# ARP9 Actin-like protein ARP9 in Saccharomyces cerevisiae

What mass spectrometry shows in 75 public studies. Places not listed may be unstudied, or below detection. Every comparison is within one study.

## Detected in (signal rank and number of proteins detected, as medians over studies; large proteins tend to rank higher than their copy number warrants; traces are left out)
* cultured cells: rank 1300 of 3300 (67 studies, middle half 1100 to 1600)

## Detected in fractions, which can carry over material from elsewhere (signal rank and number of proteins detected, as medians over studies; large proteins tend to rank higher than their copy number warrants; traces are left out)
* cultured cells, chromatin: rank 270 of 4300 (2 studies, 260 to 280)
* cultured cells, nucleus: rank 490 of 3400 (2 studies, 400 to 580)
* cultured cells, 24,000 g pellet: rank 740 of 3400 (1 study)
* cultured cells, 78,000 g pellet: rank 740 of 2800 (1 study)
* cultured cells, 12,000 g pellet: rank 860 of 3600 (1 study)
* cultured cells, soluble fraction: rank 740 of 2700 (1 study)
* cultured cells, 1,000 g pellet: rank 970 of 3900 (1 study)
* cultured cells, 6,000 g pellet: rank 1000 of 4000 (1 study)
* cultured cells, 3,000 g pellet: rank 1000 of 3900 (1 study)

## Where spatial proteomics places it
* nucleus: yeast cells

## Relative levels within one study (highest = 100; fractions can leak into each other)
* fractions of cultured cells: 3,000 g pellet 100, 1,000 g pellet 100, 6,000 g pellet 96, 24,000 g pellet 90, down to cytosol 27

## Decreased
* Saccharomyces cerevisiae chemostat cultures at dilution rate 0.2 per hour | nitrogen limitation (C/N 50) vs carbon limitation | 1.4-fold (n=2)
* chromatin fraction of alpha-factor G1-arrested Saccharomyces cerevisiae cells | Zeocin vs untreated, in wild-type cells | 2.7-fold (n=3)

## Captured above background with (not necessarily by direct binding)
* affinity purifications of Sgo1-6His-3Flag from Saccharomyces cerevisiae cells arrested in benomyl vs affinity purifications from Saccharomyces cerevisiae cells arrested in benomyl | Sgo1-6His-3Flag pull-down vs untagged control | quantified only in wild-type Sgo1 (n=3)
* anti-FLAG pull-downs from Saccharomyces cerevisiae cells | Taf2-Flag pull-down vs untagged strain | 2.2-fold (n=3)